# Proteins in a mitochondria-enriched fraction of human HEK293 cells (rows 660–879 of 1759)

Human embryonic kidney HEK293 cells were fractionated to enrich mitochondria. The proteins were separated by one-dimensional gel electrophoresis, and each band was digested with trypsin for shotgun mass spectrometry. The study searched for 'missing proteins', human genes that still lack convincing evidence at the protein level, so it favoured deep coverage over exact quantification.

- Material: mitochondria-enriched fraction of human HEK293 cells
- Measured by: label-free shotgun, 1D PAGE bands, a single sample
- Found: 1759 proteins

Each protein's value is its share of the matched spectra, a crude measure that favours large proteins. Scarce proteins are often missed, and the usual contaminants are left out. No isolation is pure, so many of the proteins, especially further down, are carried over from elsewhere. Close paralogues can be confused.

gene	name	abundance (%)	known location
SLC25A40	Mitochondrial glutathione transporter SLC25A40	0.03	mitochondrion
SEPTIN7	Septin-7	0.03	cytoplasm and chromosome
HMGCS1	Hydroxymethylglutaryl-CoA synthase, cytoplasmic	0.03	cytoplasm
PPP2CA	Serine/threonine-protein phosphatase 2A catalytic subunit alpha isoform	0.03	cytoplasm and nucleus
SDCBP	Syntenin-1	0.03	cell junction and focal adhesion
MTFR1	Mitochondrial fission regulator 1	0.03	mitochondrion
DECR1	2,4-dienoyl-CoA reductase [(3E)-enoyl-CoA-producing], mitochondrial	0.03	mitochondrion
PREB	Guanine nucleotide-exchange factor SEC12	0.03	endoplasmic reticulum and nucleus
CBR1	Carbonyl reductase [NADPH] 1	0.03	cytoplasm
RAB3D	Ras-related protein Rab-3D	0.03	cell membrane
SLC1A3	Excitatory amino acid transporter 1	0.03	cell membrane
RPLP2	Large ribosomal subunit protein P2	0.03	
YWHAG	14-3-3 protein gamma	0.03	cytoplasm and cytosol
CAPZA1	F-actin-capping protein subunit alpha-1	0.03	cytoplasm and cytoskeleton
PPIF	Peptidyl-prolyl cis-trans isomerase F, mitochondrial	0.03	mitochondrion
PCYOX1	Prenylcysteine oxidase 1	0.03	lysosome
RDH13	Retinol dehydrogenase 13	0.03	mitochondrion
FUNDC2	FUN14 domain-containing protein 2	0.03	mitochondrion and nucleus
PI4KA	Phosphatidylinositol 4-kinase alpha	0.03	cytoplasm and cell membrane
PPA1	Inorganic pyrophosphatase	0.03	cytoplasm
PARP1	Poly [ADP-ribose] polymerase 1	0.03	chromosome and nucleus
TFRC	Transferrin receptor protein 1	0.03	cell membrane and melanosome
PKN2	Serine/threonine-protein kinase N2	0.03	cytoplasm and nucleus
FLOT1	Flotillin-1	0.03	cell membrane and endosome
NARS1	Asparagine--tRNA ligase, cytoplasmic	0.03	cytoplasm
LRRC40	Leucine-rich repeat-containing protein 40	0.03	
RNPEP	Aminopeptidase B	0.03	secreted
MOCS1	Molybdenum cofactor biosynthesis protein 1	0.03	
AMFR	E3 ubiquitin-protein ligase AMFR	0.03	endoplasmic reticulum
MYO1C	Unconventional myosin-Ic	0.03	cytoplasm and nucleus
CKAP5	Cytoskeleton-associated protein 5	0.03	cytoplasm and cytoskeleton
GOT1	Aspartate aminotransferase, cytoplasmic	0.03	cytoplasm
AHCY	Adenosylhomocysteinase	0.03	cytoplasm and melanosome
COQ6	Ubiquinone biosynthesis monooxygenase COQ6, mitochondrial	0.03	mitochondrion and Golgi
PSAT1	Phosphoserine aminotransferase	0.03	
AUP1	Lipid droplet-regulating VLDL assembly factor AUP1	0.03	endoplasmic reticulum and lipid droplet
PSMD3	26S proteasome non-ATPase regulatory subunit 3	0.03	
AIDA	Axin interactor, dorsalization-associated protein	0.03	
PLEC	Plectin	0.03	cytoplasm and cytoskeleton
LMNB1	Lamin-B1	0.027	nucleus
EMC2	ER membrane protein complex subunit 2	0.027	endoplasmic reticulum
NCL	Nucleolin	0.027	nucleus and nucleolus
FKBP10	Peptidyl-prolyl cis-trans isomerase FKBP10	0.027	endoplasmic reticulum
SLC25A25	Mitochondrial adenyl nucleotide antiporter SLC25A25	0.027	mitochondrion
QTRT1	Queuine tRNA-ribosyltransferase catalytic subunit 1	0.027	cytoplasm and mitochondrion
DUT	Deoxyuridine 5'-triphosphate nucleotidohydrolase, mitochondrial	0.027	nucleus and mitochondrion
DOCK7	Dedicator of cytokinesis protein 7	0.027	cell projection and axon
STK26	Serine/threonine-protein kinase 26	0.027	cytoplasm and Golgi
NCSTN	Nicastrin	0.027	membrane and cytoplasmic vesicle membrane
PFAS	Phosphoribosylformylglycinamidine synthase	0.027	cytoplasm
NDUFV2	NADH dehydrogenase [ubiquinone] flavoprotein 2, mitochondrial	0.027	mitochondrion
GLOD4	Glyoxalase domain-containing protein 4	0.027	mitochondrion
TMEM43	Transmembrane protein 43	0.027	endoplasmic reticulum and nucleus
LIPT2	Octanoyl-[acyl-carrier-protein]:protein N-octanoyltransferase LIPT2, mitochondrial	0.027	mitochondrion
TFB2M	Dimethyladenosine transferase 2, mitochondrial	0.027	mitochondrion
ERO1A	ERO1-like protein alpha	0.027	endoplasmic reticulum and Golgi
AP2B1	AP-2 complex subunit beta	0.027	cell membrane and membrane
RPS2	Small ribosomal subunit protein uS5	0.027	cytoplasm and nucleus
SLC39A14	Metal cation symporter ZIP14	0.027	cell membrane and apical cell membrane
PTGR3	Prostaglandin reductase 3	0.027	peroxisome
PEX3	Peroxisomal biogenesis factor 3	0.027	peroxisome
NUBPL	Iron-sulfur cluster transfer protein NUBPL	0.027	mitochondrion
TXNDC5	Thioredoxin domain-containing protein 5	0.027	endoplasmic reticulum
METTL17	Ribosome assembly protein METTL17, mitochondrial	0.027	mitochondrion
SUPV3L1	ATP-dependent RNA helicase SUPV3L1, mitochondrial	0.027	nucleus and mitochondrion
SSR1	Translocon-associated protein subunit alpha	0.027	endoplasmic reticulum
MBLAC2	Acyl-coenzyme A thioesterase MBLAC2	0.027	endoplasmic reticulum and cell membrane
PALS2	Protein PALS2	0.027	membrane
STXBP2	Syntaxin-binding protein 2	0.027	
FKBP4	Peptidyl-prolyl cis-trans isomerase FKBP4	0.027	cytoplasm and cytosol
ARL2	ADP-ribosylation factor-like protein 2	0.027	mitochondrion and cytoplasm
PSAP	Prosaposin	0.027	lysosome and secreted
KPNB1	Importin subunit beta-1	0.027	cytoplasm and nucleus
TMED5	Transmembrane emp24 domain-containing protein 5	0.027	endoplasmic reticulum and Golgi
MIGA1	Mitoguardin 1	0.027	mitochondrion
ECPAS	Proteasome adapter and scaffold protein ECM29	0.027	endoplasmic reticulum and endosome
BAK1	Bcl-2 homologous antagonist/killer	0.027	mitochondrion
NDUFAF4	NADH dehydrogenase [ubiquinone] 1 alpha subcomplex assembly factor 4	0.027	mitochondrion and membrane
DHRS7	Dehydrogenase/reductase SDR family member 7	0.027	endoplasmic reticulum
MPP1	55 kDa erythrocyte membrane protein	0.027	cell membrane and cell projection
ABCC4	ATP-binding cassette sub-family C member 4	0.027	basolateral cell membrane and apical cell membrane
ADH5	Alcohol dehydrogenase class-3	0.027	cytoplasm
DCTN2	Dynactin subunit 2	0.027	cytoplasm and cytoskeleton
SCFD1	Sec1 family domain-containing protein 1	0.027	cytoplasm and endoplasmic reticulum
LARS1	Leucine--tRNA ligase, cytoplasmic	0.027	cytoplasm
HECTD1	E3 ubiquitin-protein ligase HECTD1	0.027	
MTG1	Mitochondrial ribosome-associated GTPase 1	0.027	mitochondrion
ZMPSTE24	CAAX prenyl protease 1 homolog	0.027	endoplasmic reticulum and nucleus
DNAJA1	DnaJ homolog subfamily A member 1	0.027	membrane and cytoplasm
HMOX2	Heme oxygenase 2	0.027	microsome membrane and endoplasmic reticulum
MGST3	Glutathione S-transferase 3, mitochondrial	0.027	mitochondrion
MRPS11	Small ribosomal subunit protein uS11m	0.027	mitochondrion
SCO2	Protein SCO2 homolog, mitochondrial	0.027	mitochondrion
BZW1	eIF5-mimic protein 2	0.027	
SPRYD4	SPRY domain-containing protein 4	0.027	
MCU	Calcium uniporter protein, mitochondrial	0.025	mitochondrion
FSCN1	Fascin	0.025	cytoplasm and cytosol
RAB14	Ras-related protein Rab-14	0.025	recycling endosome and early endosome membrane
HSP90AB1	Heat shock protein HSP 90-beta	0.025	cytoplasm and melanosome
ATP2B4	Plasma membrane calcium-transporting ATPase 4	0.025	cell membrane and cell projection
ABAT	4-aminobutyrate aminotransferase, mitochondrial	0.025	mitochondrion
EHD4	EH domain-containing protein 4	0.025	early endosome membrane and recycling endosome membrane
PRKDC	DNA-dependent protein kinase catalytic subunit	0.025	nucleus and nucleolus
RAB35	Ras-related protein Rab-35	0.025	cell membrane and membrane
TWF1	Twinfilin-1	0.025	cytoplasm and cytoskeleton
CAMKV	CaM kinase-like vesicle-associated protein	0.025	cell membrane and cytoplasmic vesicle membrane
ARPC2	Actin-related protein 2/3 complex subunit 2	0.025	cytoplasm and cytoskeleton
RPLP1	Large ribosomal subunit protein P1	0.025	
TOMM34	Mitochondrial import receptor subunit TOM34	0.025	cytoplasm and mitochondrion
RTRAF	RNA transcription, translation and transport factor protein	0.025	nucleus and cytoplasm
ECHDC1	Ethylmalonyl-CoA decarboxylase	0.025	cytoplasm and cytosol
PRXL2A	Peroxiredoxin-like 2A	0.025	cytoplasm and secreted
NCS1	Neuronal calcium sensor 1	0.025	Golgi and postsynaptic density
MPI	Mannose-6-phosphate isomerase	0.025	cytoplasm
TWNK	Twinkle mtDNA helicase	0.025	mitochondrion
ATP6AP2	Renin receptor	0.025	endoplasmic reticulum and lysosome
DDX5	Probable ATP-dependent RNA helicase DDX5	0.025	nucleus and nucleolus
HSD17B7	3-keto-steroid reductase/17-beta-hydroxysteroid dehydrogenase 7	0.025	endoplasmic reticulum
HUWE1	E3 ubiquitin-protein ligase HUWE1	0.025	cytoplasm and nucleus
TBCE	Tubulin-specific chaperone E	0.025	cytoplasm and cytoskeleton
ALAS1	5-aminolevulinate synthase, non-specific, mitochondrial	0.025	mitochondrion
PON2	Serum paraoxonase/arylesterase 2	0.025	membrane
YWHAH	14-3-3 protein eta	0.025	
ENPP1	Ectonucleotide pyrophosphatase/phosphodiesterase family member 1	0.025	cell membrane and basolateral cell membrane
SCAMP3	Secretory carrier-associated membrane protein 3	0.025	membrane
NME6	Nucleoside diphosphate kinase 6	0.025	
BTF3	Transcription factor BTF3	0.025	cytoplasm and nucleus
MTX1	Metaxin-1	0.025	membrane and mitochondrion
NAPA	Alpha-soluble NSF attachment protein	0.025	cell membrane
DPM1	Dolichol-phosphate mannosyltransferase subunit 1	0.025	endoplasmic reticulum
INPP5A	Inositol polyphosphate-5-phosphatase A	0.025	cell membrane and cell projection
AHSA1	Activator of 90 kDa heat shock protein ATPase homolog 1	0.025	cytoplasm and cytosol
SSB	Lupus La protein	0.025	nucleus
SIRT3	NAD-dependent protein deacetylase sirtuin-3, mitochondrial	0.025	mitochondrion
SAE1	SUMO-activating enzyme subunit 1	0.025	nucleus
DCTN1	Dynactin subunit 1	0.025	cytoplasm and cytoskeleton
PISD	Phosphatidylserine decarboxylase proenzyme, mitochondrial	0.025	mitochondrion and cytoplasm
HIGD2A	HIG1 domain family member 2A, mitochondrial	0.025	mitochondrion
IGSF8	Immunoglobulin superfamily member 8	0.025	cell membrane
PDK2	[Pyruvate dehydrogenase (acetyl-transferring)] kinase isozyme 2, mitochondrial	0.025	mitochondrion
KIF5B	Kinesin-1 heavy chain	0.025	cytoplasm and cytoskeleton
CCDC90B	Coiled-coil domain-containing protein 90B, mitochondrial	0.025	mitochondrion
AFG3L2	Mitochondrial inner membrane m-AAA protease component AFG3L2	0.025	mitochondrion
CRKL	Crk-like protein	0.025	
CALU	Calumenin	0.025	endoplasmic reticulum and Golgi
RUVBL2	RuvB-like 2	0.025	nucleus and nucleoplasm
MRPS18C	Small ribosomal subunit protein bS18m	0.025	mitochondrion
UQCC1	Ubiquinol-cytochrome c reductase complex assembly factor 1	0.025	mitochondrion and cytoplasmic vesicle
TM9SF2	Transmembrane 9 superfamily member 2	0.025	endosome membrane and Golgi
MECR	Enoyl-[acyl-carrier-protein] reductase, mitochondrial	0.025	mitochondrion and cytoplasm
MRPS2	Small ribosomal subunit protein uS2m	0.025	mitochondrion
RSAD1	Radical S-adenosyl methionine domain-containing protein 1, mitochondrial	0.025	mitochondrion
PREP	Prolyl endopeptidase	0.022	cytoplasm
TEFM	Transcription elongation factor, mitochondrial	0.022	mitochondrion
TXN2	Thioredoxin, mitochondrial	0.022	mitochondrion
CHCHD10	Coiled-coil-helix-coiled-coil-helix domain-containing protein 10, mitochondrial	0.022	mitochondrion
CUTA	Protein CutA	0.022	
SELENOO	Protein adenylyltransferase SelO, mitochondrial	0.022	mitochondrion
DPYSL2	Dihydropyrimidinase-related protein 2	0.022	cytoplasm and cytosol
MGARP	Protein MGARP	0.022	mitochondrion
PPP1R12A	Protein phosphatase 1 regulatory subunit 12A	0.022	cytoplasm and cytoskeleton
MRPL49	Large ribosomal subunit protein mL49	0.022	mitochondrion
PDF	Peptide deformylase, mitochondrial	0.022	mitochondrion
TSNAX	Translin-associated protein X	0.022	cytoplasm and perinuclear region
PUSL1	tRNA pseudouridine synthase-like 1	0.022	
PSMA5	Proteasome subunit alpha type-5	0.022	cytoplasm and nucleus
MYO1B	Unconventional myosin-Ib	0.022	
MAN1A1	Mannosyl-oligosaccharide 1,2-alpha-mannosidase IA	0.022	Golgi
NOA1	Nitric oxide-associated protein 1	0.022	mitochondrion
RCN2	Reticulocalbin-2	0.022	endoplasmic reticulum
STX5	Syntaxin-5	0.022	endoplasmic reticulum and Golgi
TIMM17B	Mitochondrial import inner membrane translocase subunit Tim17-B	0.022	mitochondrion
NDUFB9	NADH dehydrogenase [ubiquinone] 1 beta subcomplex subunit 9	0.022	mitochondrion
SLC4A7	Sodium bicarbonate cotransporter 3	0.022	basolateral cell membrane and apical cell membrane
GRPEL2	GrpE protein homolog 2, mitochondrial	0.022	mitochondrion
ABCB8	Mitochondrial potassium channel ATP-binding subunit	0.022	mitochondrion
UMPS	Uridine 5'-monophosphate synthase	0.022	
LSS	Lanosterol synthase	0.022	endoplasmic reticulum
LARS2	Leucine--tRNA ligase, mitochondrial	0.022	mitochondrion
BIRC6	Dual E2 ubiquitin-conjugating enzyme/E3 ubiquitin-protein ligase BIRC6	0.022	Golgi and endosome
SLC27A4	Long-chain fatty acid transport protein 4	0.022	endoplasmic reticulum
CAPN2	Calpain-2 catalytic subunit	0.022	cytoplasm and cell membrane
EXOC5	Exocyst complex component 5	0.022	cytoplasm and midbody
FUNDC1	FUN14 domain-containing protein 1	0.022	mitochondrion
DBN1	Drebrin	0.022	cytoplasm and cell projection
MCL1	Induced myeloid leukemia cell differentiation protein Mcl-1	0.022	membrane and cytoplasm
SLC7A5	Large neutral amino acids transporter small subunit 1	0.022	apical cell membrane and cell membrane
HNRNPH1	Heterogeneous nuclear ribonucleoprotein H	0.022	nucleus and nucleoplasm
MYH10	Myosin-10	0.022	cell projection and lamellipodium
SLC38A2	Sodium-coupled neutral amino acid symporter 2	0.022	cell membrane
NGRN	Neugrin	0.022	nucleus and secreted
VARS1	Valine--tRNA ligase	0.022	
AKR7A2	Aflatoxin B1 aldehyde reductase member 2	0.022	mitochondrion and Golgi
TRMT2B	tRNA (uracil-5-)-methyltransferase homolog B	0.022	mitochondrion
MPP7	MAGUK p55 subfamily member 7	0.022	membrane and lateral cell membrane
G6PD	Glucose-6-phosphate 1-dehydrogenase	0.022	cytoplasm and cytosol
UBAP2L	Ubiquitin-associated protein 2-like	0.022	nucleus and chromosome
CDK5RAP3	CDK5 regulatory subunit-associated protein 3	0.022	endoplasmic reticulum and cytoplasm
TRMT11	tRNA (guanine(10)-N(2))-methyltransferase TRMT11	0.022	cytoplasm
HNRNPU	Heterogeneous nuclear ribonucleoprotein U	0.022	nucleus and chromosome
KIDINS220	Kinase D-interacting substrate of 220 kDa	0.022	membrane and late endosome
RPS4X	Small ribosomal subunit protein eS4, X isoform	0.022	cytoplasm and nucleus
VAMP7	Vesicle-associated membrane protein 7	0.022	cytoplasmic vesicle and secretory vesicle membrane
P4HA1	Prolyl 4-hydroxylase subunit alpha-1	0.022	endoplasmic reticulum
PECR	Peroxisomal trans-2-enoyl-CoA reductase	0.022	peroxisome
IPO9	Importin-9	0.022	cytoplasm and nucleus
DHRS2	Dehydrogenase/reductase SDR family member 2, mitochondrial	0.022	mitochondrion and nucleus
SHC1	SHC-transforming protein 1	0.022	cytoplasm and cell junction
EIF2S1	Eukaryotic translation initiation factor 2 subunit 1	0.022	cytoplasm and stress granule
CAB39	Calcium-binding protein 39	0.022	cytoplasm
PLXNA1	Plexin-A1	0.022	cell membrane
ILF2	Interleukin enhancer-binding factor 2	0.022	nucleus and nucleolus
ATP6AP1	V-type proton ATPase subunit S1	0.022	endoplasmic reticulum and cytoplasmic vesicle
ACTN4	Alpha-actinin-4	0.022	nucleus and cytoplasm
NAP1L1	Nucleosome assembly protein 1-like 1	0.022	nucleus and melanosome
SLC25A19	Mitochondrial thiamine pyrophosphate carrier	0.022	mitochondrion
COMTD1	Catechol O-methyltransferase domain-containing protein 1	0.022	membrane
SEPTIN6	Septin-6	0.022	cytoplasm and cytoskeleton
BPNT2	Golgi-resident adenosine 3',5'-bisphosphate 3'-phosphatase	0.022	Golgi
IGF2BP1	Insulin-like growth factor 2 mRNA-binding protein 1	0.022	nucleus and cytoplasm